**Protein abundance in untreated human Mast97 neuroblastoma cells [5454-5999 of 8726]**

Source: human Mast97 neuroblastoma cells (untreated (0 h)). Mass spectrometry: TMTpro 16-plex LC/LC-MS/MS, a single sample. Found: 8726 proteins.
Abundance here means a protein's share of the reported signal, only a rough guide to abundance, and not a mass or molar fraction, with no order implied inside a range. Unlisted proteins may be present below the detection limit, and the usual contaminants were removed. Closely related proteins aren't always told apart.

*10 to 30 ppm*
Gene	Name
A0A0J9YYD9	Tudor domain-containing protein
ABTB3	Ankyrin repeat- and BTB/POZ domain-containing protein 3
ADGRL1	Adhesion G protein-coupled receptor L1
ADNP2	Activity-dependent neuroprotector homeobox protein 2
ADO	2-aminoethanethiol dioxygenase
ADPRS	ADP-ribosylhydrolase ARH3
AFTPH	Aftiphilin
AGFG2	Arf-GAP domain and FG repeat-containing protein 2
AGPAT1	1-acyl-sn-glycerol-3-phosphate acyltransferase alpha
AHDC1	Transcription factor Gibbin
AKAP8L	A-kinase anchor protein 8-like
AKT2	RAC-beta serine/threonine-protein kinase
ALAD	Delta-aminolevulinic acid dehydratase
ALK	ALK tyrosine kinase receptor
AMPD3	AMP deaminase 3
AMT	Aminomethyltransferase, mitochondrial
ANAPC10	Anaphase-promoting complex subunit 10
ANKRD44	Serine/threonine-protein phosphatase 6 regulatory ankyrin repeat subunit B
ANKS1A	Ankyrin repeat and SAM domain-containing protein 1A
AP4E1	AP-4 complex subunit epsilon-1
APBA1	Amyloid-beta A4 precursor protein-binding family A member 1
APBA2	Amyloid-beta A4 precursor protein-binding family A member 2
APOO	MICOS complex subunit MIC26
APPL1	DCC-interacting protein 13-alpha
ARAP3	Arf-GAP with Rho-GAP domain, ANK repeat and PH domain-containing protein 3
ARHGAP39	Rho GTPase-activating protein 39
ARIH2	E3 ubiquitin-protein ligase ARIH2
ARL10	ADP-ribosylation factor-like protein 10
ARL6IP4	ADP-ribosylation factor-like protein 6-interacting protein 4
ARMC1	Armadillo repeat-containing protein 1
ARMC10	Armadillo repeat-containing protein 10
ASAP2	Arf-GAP with SH3 domain, ANK repeat and PH domain-containing protein 2
ASXL1	Polycomb group protein ASXL1
ATF7	Cyclic AMP-dependent transcription factor ATF-7
ATG5	Autophagy protein 5
ATL3	Atlastin-3
ATPAF2	ATP synthase mitochondrial F1 complex assembly factor 2
ATXN3	Ubiquitinyl hydrolase 1
AVEN	Cell death regulator Aven
B4DIJ8	cDNA FLJ59898, highly similar to Sideroflexin-5
B7Z7D1	Non-specific serine/threonine protein kinase
B8XY82	Glutamate receptor 2
BABAM2	BRISC and BRCA1-A complex member 2
BAG1	BAG family molecular chaperone regulator 1
BAHD1	Bromo adjacent homology domain-containing 1 protein
BCAS3	BCAS3 microtubule associated cell migration factor
BCKDHB	2-oxoisovalerate dehydrogenase subunit beta, mitochondrial
BCL9L	B-cell CLL/lymphoma 9-like protein
BCORL1	BCL-6 corepressor-like protein 1
BICRA	BRD4-interacting chromatin-remodeling complex-associated protein
BIRC2	Baculoviral IAP repeat-containing protein 2
BLTP1	Bridge-like lipid transfer protein family member 1
BLTP3A	Bridge-like lipid transfer protein family member 3A
BPGM	Bisphosphoglycerate mutase
BRCA2	Breast cancer type 2 susceptibility protein
BRPF1	Peregrin
BSN	Protein bassoon
BTN2A1	Butyrophilin subfamily 2 member A1
C11orf54	Ester hydrolase C11orf54
C2CD5	C2 domain-containing protein 5
C3orf33	Protein C3orf33
C9orf78	Splicing factor C9orf78
CACNB2	Voltage-dependent L-type calcium channel subunit beta-2
CACNG8	Voltage-dependent calcium channel gamma-8 subunit
CACTIN	Splicing factor Cactin
CALCB	Calcitonin gene-related peptide 2
CAMK2D	Calcium/calmodulin-dependent protein kinase type II subunit delta
CASKIN1	Caskin-1
CCDC138	Coiled-coil domain-containing protein 138
CCDC46	CCDC46 protein
CCDC93	Coiled-coil domain-containing protein 93
CCM2	Cerebral cavernous malformations 2 protein
CCNA2	Cyclin-A2
CCNH	Cyclin-H
CD9	CD9 antigen
CDC20	Cell division cycle protein 20 homolog
CDC26	Anaphase-promoting complex subunit CDC26
CDH11	Cadherin-11
CDK17	Cyclin-dependent kinase 17
CDK2AP1	Cyclin-dependent kinase 2-associated protein 1
CELSR2	Cadherin EGF LAG seven-pass G-type receptor 2
CENATAC	Centrosomal AT-AC splicing factor
CENPL	Centromere protein L
CEP250	Centrosome-associated protein CEP250
CEP295	Centrosomal protein of 295 kDa
CEP57	Centrosomal protein of 57 kDa
CEP76	Centrosomal protein of 76 kDa
CERK	Ceramide kinase
CERS5	Ceramide synthase 5
CHCHD4	Mitochondrial intermembrane space import and assembly protein 40
CHDH	Choline dehydrogenase, mitochondrial
CHRNA3	Neuronal acetylcholine receptor subunit alpha-3
CHST10	Carbohydrate sulfotransferase 10
CHST14	Carbohydrate sulfotransferase 14
CLEC16A	Protein CLEC16A
CNOT11	CCR4-NOT transcription complex subunit 11
CNPY4	Protein canopy homolog 4
CNTLN	Centlein
COA1	Cytochrome c oxidase assembly factor 1 homolog
COA3	Cytochrome c oxidase assembly factor 3 homolog, mitochondrial
COA4	Cytochrome c oxidase assembly factor 4 homolog, mitochondrial
COG1	Conserved oligomeric Golgi complex subunit 1
COL5A3	Collagen alpha-3(V) chain
COMMD4	COMM domain-containing protein 4
COP1	E3 ubiquitin-protein ligase COP1
COPRS	Coordinator of PRMT5 and differentiation stimulator
COPS7B	COP9 signalosome complex subunit 7b
COQ5	2-methoxy-6-polyprenyl-1,4-benzoquinol methylase, mitochondrial
CORO2A	Coronin-2A
COTL1	Coactosin-like protein
CPNE2	Copine-2
CPSF4	Cleavage and polyadenylation specificity factor subunit 4
CPXM1	Probable carboxypeptidase X1
CRLF3	Cytokine receptor-like factor 3
CRTC2	CREB-regulated transcription coactivator 2
CRY1	Cryptochrome-1
CRYAB	Alpha-crystallin B chain
CSGALNACT2	Chondroitin sulfate N-acetylgalactosaminyltransferase 2
CSNK1G1	Non-specific serine/threonine protein kinase
CSNK1G3	Casein kinase I isoform gamma-3
CTAGE3P	Putative cTAGE family member 3
CTH	Cystathionine gamma-lyase
CTNND2	Catenin delta-2
CUL7	Cullin-7
CXCR4	C-X-C chemokine receptor type 4
CYBC1	Cytochrome b-245 chaperone 1
DAAM1	Disheveled-associated activator of morphogenesis 1
DCP1A	mRNA-decapping enzyme 1A
DCUN1D5	DCN1-like protein 5
DEGS1	Sphingolipid delta(4)-desaturase DES1
DENND3	DENN domain-containing protein 3
DHRSX	Polyprenol dehydrogenase
DIAPH3	Protein diaphanous homolog 3
DLX1	Homeobox protein DLX-1
DMTN	Dematin
DNAAF10	Dynein axonemal assembly factor 10
DNAH12	Dynein heavy chain 12, axonemal
DNAH6	Dynein axonemal heavy chain 6
DNAJB12	DnaJ homolog subfamily B member 12
DNAJB4	DnaJ homolog subfamily B member 4
DNAJC1	DnaJ homolog subfamily C member 1
DOK1	Docking protein 1
DOM3Z	Dom-3 homolog Z (C. elegans), isoform CRA_b
DPH6	Diphthine--ammonia ligase
DTL	Denticleless protein homolog
DTNA	Dystrobrevin alpha
DTNB	Dystrobrevin beta
DUS1L	tRNA-dihydrouridine(16/17) synthase [NAD(P)(+)]-like
DYNLL2	Dynein light chain 2, cytoplasmic
DZIP3	E3 ubiquitin-protein ligase DZIP3
EAPP	E2F-associated phosphoprotein
ECHDC3	Enoyl-CoA hydratase domain-containing protein 3, mitochondrial
ECT2	Protein ECT2
EDEM3	ER degradation-enhancing alpha-mannosidase-like protein 3
EDRF1	Erythroid differentiation-related factor 1
EEF2K	Eukaryotic elongation factor 2 kinase
EFNB2	Ephrin-B2
EHHADH	Peroxisomal bifunctional enzyme
EIF1AD	Probable RNA-binding protein EIF1AD
ELAC1	Zinc phosphodiesterase ELAC protein 1
EMC10	ER membrane protein complex subunit 10
EMC8	ER membrane protein complex subunit 8
EOGT	EGF domain-specific O-linked N-acetylglucosamine transferase
EPC1	Enhancer of polycomb homolog 1
EPHB4	Ephrin type-B receptor 4
EPN2	Epsin-2
ESPL1	Separin
ETFDH	Electron transfer flavoprotein-ubiquinone oxidoreductase, mitochondrial
EXTL3	Exostosin-like 3
F13A1	Coagulation factor XIII A chain
FAM120B	Constitutive coactivator of peroxisome proliferator-activated receptor gamma
FAM171A2	Protein FAM171A2
FAM171B	Protein FAM171B
FAM204A	Protein FAM204A
FAM210A	Protein FAM210A
FAM234A	Protein FAM234A
FAM3A	Protein FAM3A
FAM40B	Family with sequence similarity 40, member B
FANCA	Fanconi anemia group A protein
FAT3	Protocadherin Fat 3
FBP1	Fructose-1,6-bisphosphatase 1
FBXO5	F-box only protein 5
FEZ2	Fasciculation and elongation protein zeta-2
FGFR1OP2	FGFR1 oncogene partner 2
FHOD3	FH1/FH2 domain-containing protein 3
FKBP1A	Peptidyl-prolyl cis-trans isomerase FKBP1A
FNTB	Protein farnesyltransferase subunit beta
FOXG1	Forkhead box protein G1
FOXJ3	Forkhead box protein J3
FOXRED2	FAD-dependent oxidoreductase domain-containing protein 2
FPGT	Fucose-1-phosphate guanylyltransferase
FRA10AC1	Protein FRA10AC1
FRMD8	FERM domain-containing protein 8
FXYD6	FXYD domain-containing ion transport regulator 6
GAB1	GRB2-associated-binding protein 1
GABPA	GA-binding protein alpha chain
GALE	UDP-glucose 4-epimerase
GALM	Galactose mutarotase
GAMT	Guanidinoacetate N-methyltransferase
GATAD1	GATA zinc finger domain-containing protein 1
GDE1	Glycerophosphodiester phosphodiesterase 1
GDPD1	Lysophospholipase D GDPD1
GGCX	Vitamin K-dependent gamma-carboxylase
GHITM	Growth hormone-inducible transmembrane protein
GLCE	D-glucuronyl C5-epimerase
GLT8D1	Glycosyltransferase 8 domain-containing protein 1
GNAZ	Guanine nucleotide-binding protein G(z) subunit alpha
GOLGA1	Golgin subfamily A member 1
GOSR2	Golgi SNAP receptor complex member 2
GPAT4	Glycerol-3-phosphate acyltransferase 4
GPD2	Glycerol-3-phosphate dehydrogenase, mitochondrial
GPRIN3	G protein-regulated inducer of neurite outgrowth 3
GRB10	Growth factor receptor-bound protein 10
GTF2B	Transcription initiation factor IIB
GTF2H4	General transcription factor IIH subunit 4
GUCY1B1	Guanylate cyclase soluble subunit beta-1
H0YIV9	Glutamyl-tRNA(Gln) amidotransferase subunit C, mitochondrial
H7C0S8	RPOL4c domain-containing protein
HACE1	E3 ubiquitin-protein ligase HACE1
HACL1	2-hydroxyacyl-CoA lyase 1
HAUS4	HAUS augmin-like complex subunit 4
HAUS8	HAUS augmin-like complex subunit 8
HCCS	Holocytochrome c-type synthase
hCG_40815	HCG40815, isoform CRA_b
HDHD3	Haloacid dehalogenase-like hydrolase domain-containing protein 3
HIBADH	3-hydroxyisobutyrate dehydrogenase, mitochondrial
HLCS	Biotin--protein ligase
HMCES	Abasic site processing protein HMCES
HOMER1	Homer protein homolog 1
HPS5	BLOC-2 complex member HPS5
HRAS	GTPase HRas
HSPA13	Heat shock 70 kDa protein 13
ICE2	Little elongation complex subunit 2
ICMT	Protein-S-isoprenylcysteine O-methyltransferase
IDUA	Alpha-L-iduronidase
IFT122	Intraflagellar transport protein 122 homolog
IFT27	Intraflagellar transport protein 27 homolog
IFT56	Intraflagellar transport protein 56
IFT57_107941189_436aa	
IFT80	Intraflagellar transport protein 80 homolog
IL17RD	Interleukin-17 receptor D
INCENP	Inner centromere protein
INTS2	Integrator complex subunit 2
INTS5	Integrator complex subunit 5
IQCB1	IQ calmodulin-binding motif-containing protein 1
ISL2	Insulin gene enhancer protein ISL-2
ITPRIP	Inositol 1,4,5-trisphosphate receptor-interacting protein
JADE1	Protein Jade-1
JAM2	Junctional adhesion molecule B
JUND	Transcription factor JunD
KALRN	Kalirin
KANK4	KN motif and ankyrin repeat domain-containing protein 4
KIAA0319L	Dyslexia-associated protein KIAA0319-like protein
KIAA0528	KIAA0528, isoform CRA_b
KIAA1191	Putative monooxygenase p33MONOX
KIAA1671	Uncharacterized protein KIAA1671
KIF20A	Kinesin-like protein KIF20A
LAMTOR1	Ragulator complex protein LAMTOR1
LCOR	Ligand-dependent corepressor
LENG8	Leukocyte receptor cluster member 8
LMBRD2	G-protein coupled receptor-associated protein LMBRD2
LMTK2	Serine/threonine-protein kinase LMTK2
LOC402478	Similar to RP9 protein
LRCH4	Leucine-rich repeat and calponin homology domain-containing protein 4
LRP6	Low-density lipoprotein receptor-related protein 6
LRRC41	Leucine-rich repeat-containing protein 41
LRRC7	Leucine-rich repeat-containing protein 7
LRRC8A	Volume-regulated anion channel subunit LRRC8A
LSR	Lipolysis-stimulated lipoprotein receptor
LYSMD2	LysM and putative peptidoglycan-binding domain-containing protein 2
MADD	MAP kinase-activating death domain protein
MAFF	Transcription factor MafF
MAFK	Transcription factor MafK
MAGED4	Melanoma-associated antigen D4
MAGEH1	Melanoma-associated antigen H1
MALSU1	Mitochondrial assembly of ribosomal large subunit protein 1
MAN2A2	Alpha-mannosidase 2x
MANEAL	Glycoprotein endo-alpha-1,2-mannosidase-like protein
MAPK14	Mitogen-activated protein kinase 14
MAPKAPK5	MAP kinase-activated protein kinase 5
MAPKAPK5_112280156_598aa	
MARCHF11	E3 ubiquitin-protein ligase MARCHF11
MARF1	Meiosis regulator and mRNA stability factor 1
MAST1	Microtubule-associated serine/threonine-protein kinase 1
MAU2	MAU2 chromatid cohesion factor homolog
MBD1	Methyl-CpG-binding domain protein 1
MBIP	MAP3K12-binding inhibitory protein 1
MCF2L	Guanine nucleotide exchange factor DBS
MCM9	DNA helicase MCM9
MCRS1	Microspherule protein 1
MCUR1	Mitochondrial calcium uniporter regulator 1
MEA1	Male-enhanced antigen 1
MED26	Mediator of RNA polymerase II transcription subunit 26
MEIS1	Homeobox protein Meis1
METTL1	tRNA (guanine-N(7)-)-methyltransferase
METTL18	Histidine protein methyltransferase 1 homolog
METTL6	tRNA N(3)-cytidine methyltransferase METTL6
METTL9	Protein-L-histidine N-pros-methyltransferase
MIEN1	Migration and invasion enhancer 1
MINDY3	Ubiquitin carboxyl-terminal hydrolase MINDY-3
MIS18A	Protein Mis18-alpha
MKLN1	Muskelin
MKRN2	E3 ubiquitin-protein ligase makorin-2
MLLT10	Protein AF-10
MMP16	Matrix metalloproteinase-16
MNAT1	CDK-activating kinase assembly factor MAT1
MOV10	Helicase MOV-10
MPI	Mannose-6-phosphate isomerase
MRC2	C-type mannose receptor 2
MRPL10	Large ribosomal subunit protein uL10m
MRPL22	Large ribosomal subunit protein uL22m
MRPL57	Large ribosomal subunit protein mL63
MRPS11	Small ribosomal subunit protein uS11m
MTCL1	Microtubule cross-linking factor 1
MTERF1	Transcription termination factor 1, mitochondrial
MTIF3	Translation initiation factor IF-3, mitochondrial
MTMR12	Myotubularin-related protein 12
MTRES1	Mitochondrial transcription rescue factor 1
MTUS1	Microtubule-associated tumor suppressor 1
MYBL2	Myb-related protein B
MYO6	Unconventional myosin-VI
NAB1	NGFI-A-binding protein 1
NBPF15_148556096_49aa	
NCALD	Neurocalcin-delta
NCDN	Neurochondrin
NCKAP5L	Nck-associated protein 5-like
NCOA3	Nuclear receptor coactivator 3
NDRG3	Protein NDRG3
NDUFA11	NADH dehydrogenase [ubiquinone] 1 alpha subcomplex subunit 11
NDUFA5	NADH dehydrogenase [ubiquinone] 1 alpha subcomplex subunit 5
NDUFB5	NADH dehydrogenase [ubiquinone] 1 beta subcomplex subunit 5, mitochondrial
NEB	Nebulin
NECAP1	Adaptin ear-binding coat-associated protein 1
NECTIN3	Nectin-3
NEIL2	Endonuclease 8-like 2
NEIL3	Endonuclease 8-like 3
NEPRO	Nucleolus and neural progenitor protein
NFIX	Nuclear factor 1
NFKBIB	NF-kappa-B inhibitor beta
NIN	Ninein
NLGN3	Neuroligin-3
NOL12	Nucleolar protein 12
NPR2	Atrial natriuretic peptide receptor 2
NRGN	Neurogranin
NSG1	Neuronal vesicle trafficking-associated protein 1
NTHL1	Endonuclease III-like protein 1
NTMT1	N-terminal Xaa-Pro-Lys N-methyltransferase 1
NUB1	NEDD8 ultimate buster 1
OBI1	ORC ubiquitin ligase 1
OGFOD3	2-oxoglutarate and iron-dependent oxygenase domain-containing protein 3
ORC6	Origin recognition complex subunit 6
OSBPL11	Oxysterol-binding protein-related protein 11
OSBPL7	Oxysterol-binding protein-related protein 7
OTUD7A	OTU domain-containing protein 7A
PAN2	PAN2-PAN3 deadenylation complex catalytic subunit PAN2
PARD6G	Partitioning defective 6 homolog gamma
PASK	PAS domain-containing serine/threonine-protein kinase
PBX3	Pre-B-cell leukemia transcription factor 3
PCIF1	mRNA (2'-O-methyladenosine-N(6)-)-methyltransferase
PDF	Peptide deformylase, mitochondrial
PDGFRA	Platelet-derived growth factor receptor alpha
PDZD8	PDZ domain-containing protein 8
PDZRN3	E3 ubiquitin-protein ligase PDZRN3
PEX5	Peroxisomal targeting signal 1 receptor
PGAP1	GPI inositol-deacylase
PHF1	PHD finger protein 1
PI4KA	Phosphatidylinositol 4-kinase alpha
PIK3CB	Phosphatidylinositol 4,5-bisphosphate 3-kinase catalytic subunit beta isoform
PIK3R2	Phosphatidylinositol 3-kinase regulatory subunit beta
PITPNM1	Membrane-associated phosphatidylinositol transfer protein 1
PLPP3	Phospholipid phosphatase 3
PLPPR3	Phospholipid phosphatase-related protein type 3
PMM1	Phosphomannomutase 1
POLR2L	DNA-directed RNA polymerases I, II, and III subunit RPABC5
POMK	Protein O-mannose kinase
POMZP3	POM121 and ZP3 fusion protein
PPFIBP1-ALK	Tyrosine-protein kinase receptor
PPFIBP2	Liprin-beta-2
PPM1E	Protein phosphatase 1E
PPP1R11	E3 ubiquitin-protein ligase PPP1R11
PPP2R3B	Serine/threonine-protein phosphatase 2A regulatory subunit B'' subunit beta
PRDM2	PR domain zinc finger protein 2
PRKAG1	5'-AMP-activated protein kinase subunit gamma-1
PRMT9	Protein arginine N-methyltransferase 9
PROX1	Prospero homeobox protein 1
PRUNE1	Exopolyphosphatase PRUNE1
PSEN1	Presenilin-1
PSEN2	Presenilin-2
PSMC3IP	Homologous-pairing protein 2 homolog
PTBP1_797497_128aa	
PTP4A1	Protein tyrosine phosphatase type IVA 1
PTPMT1	Phosphatidylglycerophosphatase and protein-tyrosine phosphatase 1
PUS7L	Pseudouridylate synthase PUS7L
PVR	Poliovirus receptor
PYCR3	Pyrroline-5-carboxylate reductase 3
PYROXD1	Pyridine nucleotide-disulfide oxidoreductase domain-containing protein 1
Q13088	ZEB
Q2XQU9	FHL2 isoform 5
R3HCC1	R3H and coiled-coil domain-containing protein 1
RAB11FIP2	Rab11 family-interacting protein 2
RAB30	Ras-related protein Rab-30
RAB4B	Ras-related protein Rab-4B
RABEP2	Rab GTPase-binding effector protein 2
RABIF	Guanine nucleotide exchange factor MSS4
RAD51	DNA repair protein RAD51 homolog 1
RAD54B	DNA repair and recombination protein RAD54B
RALB	Ras-related protein Ral-B
RASAL2	Ras GTPase-activating protein nGAP
RBM23	Probable RNA-binding protein 23
RBM24	RNA-binding protein 24
REEP1	Receptor expression-enhancing protein 1
REL	Proto-oncogene c-Rel
RELCH	RAB11-binding protein RELCH
REM2	GTP-binding protein REM 2
RETREG2	Reticulophagy regulator 2
RFX7	DNA-binding protein RFX7
RHOBTB3	Rho-related BTB domain-containing protein 3
RLF	Zinc finger protein Rlf
RNF216	E3 ubiquitin-protein ligase RNF216
RNPC3	RNA-binding region-containing protein 3
RPLP1	Large ribosomal subunit protein P1
RPS15	Small ribosomal subunit protein uS19
RRM2B	Ribonucleoside-diphosphate reductase subunit M2 B
RSPRY1	RING finger and SPRY domain-containing protein 1
RTL8C	Retrotransposon Gag-like protein 8C
RTTN	Rotatin
SAT2	Thialysine N-epsilon-acetyltransferase
SDCCAG8	Serologically defined colon cancer antigen 8
SELENOS	Selenoprotein S
SERPINB6	Serpin B6
SETD1A	Histone-lysine N-methyltransferase SETD1A
SEZ6L	Seizure 6-like protein
SGIP1	SH3-containing GRB2-like protein 3-interacting protein 1
SH3BP5	SH3 domain-binding protein 5
SHC3	SHC-transforming protein 3
SHKBP1	SH3KBP1-binding protein 1
SIGMAR1	Sigma non-opioid intracellular receptor 1
SIKE1	Suppressor of IKBKE 1
SIN3B	Paired amphipathic helix protein Sin3b
SKP2	S-phase kinase-associated protein 2
SLC1A4	Neutral amino acid transporter A
SLC25A25	Mitochondrial adenyl nucleotide antiporter SLC25A25
SLC29A1	Equilibrative nucleoside transporter 1
SLC4A3	Anion exchange protein 3
SMG9	Nonsense-mediated mRNA decay factor SMG9
SMUG1	Single-strand selective monofunctional uracil DNA glycosylase
SMYD2	N-lysine methyltransferase SMYD2
SMYD4	Protein-lysine N-methyltransferase SMYD4
SNAP47	Synaptosomal-associated protein 47
SNX25	Sorting nexin-25
SNX8	Sorting nexin-8
SORL1	Sortilin-related receptor
SOS2	Son of sevenless homolog 2
SPATA20	Spermatogenesis-associated protein 20
SPCS1	Signal peptidase complex subunit 1
ST6GAL2	Beta-galactoside alpha-2,6-sialyltransferase 2
ST8SIA3	Alpha-N-acetylneuraminate alpha-2,8-sialyltransferase ST8SIA3
STIM2	Stromal interaction molecule 2
STK11IP	Serine/threonine-protein kinase 11-interacting protein
STK36	Serine/threonine-protein kinase 36
SUDS3	Sin3 histone deacetylase corepressor complex component SDS3
SYN2	Synapsin-2
SYNJ2	Synaptojanin-2
TAB2	TGF-beta-activated kinase 1 and MAP3K7-binding protein 2
TAF4	Transcription initiation factor TFIID subunit 4
TAPT1	Transmembrane anterior posterior transformation protein 1 homolog
TAX1BP1	Tax1-binding protein 1
TBC1D2B	TBC1 domain family member 2B
TBCK	TBC domain-containing protein kinase-like protein
TCEA2	Transcription elongation factor A protein 2
TDRD3	Tudor domain-containing protein 3
TECPR1	Tectonin beta-propeller repeat-containing protein 1
TENT4A	Terminal nucleotidyltransferase 4A
TERF1	Telomeric repeat-binding factor 1
TET1	Methylcytosine dioxygenase TET1
TFDP1	Transcription factor Dp-1
TMEM201	Transmembrane protein 201
TMEM223	Transmembrane protein 223
TMEM41B	Transmembrane protein 41B
TP53	Cellular tumor antigen p53
TP53I11	Tumor protein p53-inducible protein 11
TPBG	Trophoblast glycoprotein
TPGS2	Tubulin polyglutamylase complex subunit 2
TPPP	Tubulin polymerization-promoting protein
TPST1	Protein-tyrosine sulfotransferase 1
TRAIP	E3 ubiquitin-protein ligase TRAIP
TRAPPC10	Trafficking protein particle complex subunit 10
TRAPPC2L	Trafficking protein particle complex subunit 2-like protein
TRIM37	E3 ubiquitin-protein ligase TRIM37
TRIM4	E3 ubiquitin-protein ligase TRIM4
TRIM9	E3 ubiquitin-protein ligase TRIM9
TRNAU1AP	tRNA selenocysteine 1-associated protein 1
TRO	Trophinin
TRPT1	tRNA 2'-phosphotransferase 1
TSHZ3	Teashirt homolog 3
TTC13	Tetratricopeptide repeat protein 13
TTC21B	Tetratricopeptide repeat protein 21B
TUB	Tubby protein homolog
TXNL4B	Thioredoxin-like protein 4B
UBE3B	Ubiquitin-protein ligase E3B
UBR2	E3 ubiquitin-protein ligase UBR2
uc001htg.2	Homo sapiens cDNA FLJ36611 fis, clone TRACH2016080.
uc001vdk.2	Homo sapiens CTAGE family, member 10, pseudogene (CTAGE10P), non-coding RNA.
UNC13A	Protein unc-13 homolog A
UNC13C	Protein unc-13 homolog C
UPRT	Uracil phosphoribosyltransferase homolog
UQCC2	Ubiquinol-cytochrome c reductase complex assembly factor 2
USF1	Upstream stimulatory factor 1
USP1	Ubiquitin carboxyl-terminal hydrolase 1
USP25	Ubiquitin carboxyl-terminal hydrolase 25
USP46	Ubiquitin carboxyl-terminal hydrolase 46
UTP23	rRNA-processing protein UTP23 homolog
UXT	Protein UXT
VAMP2	Vesicle-associated membrane protein 2
VAV2	Guanine nucleotide exchange factor VAV2
VPS13B	Intermembrane lipid transfer protein VPS13B
VPS8	Vacuolar protein sorting-associated protein 8 homolog
WDFY2	WD repeat and FYVE domain-containing protein 2
WDFY3	WD repeat and FYVE domain-containing protein 3
WDR13	WD repeat-containing protein 13
WDR35	WD repeat-containing protein 35
WDR74	WD repeat-containing protein 74
WRN	Bifunctional 3'-5' exonuclease/ATP-dependent helicase WRN
XPC	DNA repair protein complementing XP-C cells
XYLT1	Xylosyltransferase 1
YEATS2	YEATS domain-containing protein 2
ZBTB12	Zinc finger and BTB domain-containing protein 12
ZBTB40	Zinc finger and BTB domain-containing protein 40
ZC3H7B	Zinc finger CCCH domain-containing protein 7B
ZC4H2	Zinc finger C4H2 domain-containing protein
ZDHHC13	Palmitoyltransferase ZDHHC13
ZFP1	Zinc finger protein 1 homolog
ZFP37	Zinc finger protein 37 homolog
ZFTRAF1	Zinc finger TRAF-type-containing protein 1
ZGRF1	5'-3' DNA helicase ZGRF1
ZKSCAN8	Zinc finger protein with KRAB and SCAN domains 8
ZNF148	Zinc finger protein 148
ZNF195	Zinc finger protein 195
ZNF385A	Zinc finger protein 385A
ZNF507	Zinc finger protein 507
ZNF536	Zinc finger protein 536
ZNF540	Zinc finger protein 540
ZNF593	Zinc finger protein 593
ZNF770	Zinc finger protein 770
ZNF8	Zinc finger protein 8
ZSWIM8	Zinc finger SWIM domain-containing protein 8